MRPS9, mitochondrial ribosomal protein S9, Equus caballus [ENSECAP00000009224]

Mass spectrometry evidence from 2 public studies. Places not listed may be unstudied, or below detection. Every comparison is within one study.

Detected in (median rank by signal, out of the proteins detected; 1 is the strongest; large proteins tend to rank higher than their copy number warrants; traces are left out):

* left ventricle  rank 1400 of 4500 (1 study)
* right ventricle  rank 1400 of 4600 (1 study)
* left atrium  rank 1500 of 3500 (2 studies, 1400 to 1600)
* right atrium  rank 1700 of 4800 (1 study)